# Enoyl-[acyl-carrier-protein] reductase [NADH], chloroplastic (LOC100810475) in Glycine max

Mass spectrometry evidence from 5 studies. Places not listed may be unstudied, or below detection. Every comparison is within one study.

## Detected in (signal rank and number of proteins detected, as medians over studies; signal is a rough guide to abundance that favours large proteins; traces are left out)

radicle: no. 550 of 3100 (1 study)
leaf: no. 1200 of 4500 (2 studies, 590 to 1800)
root: no. 1400 of 5500 (1 study)
alternative protein food: no. 2000 of 4300 (1 study)